**LOC107928204 (monodehydroascorbate reductase (NADH)) in Gossypium hirsutum**

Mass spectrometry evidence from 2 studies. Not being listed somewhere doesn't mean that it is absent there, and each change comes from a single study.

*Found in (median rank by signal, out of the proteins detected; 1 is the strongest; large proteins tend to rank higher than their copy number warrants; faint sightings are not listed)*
pollen, binucleate microspore stage: #410 of 4500 (1 study)
pollen, uninucleate microspore stage: #440 of 4400 (1 study)
mature pollen: #470 of 4400 (1 study)
pollen: #200 of 810 (1 study)
pollen, tetrad stage: #510 of 4400 (1 study)
anther: #550 of 3100 (1 study)
leaf: #630 of 3000 (1 study)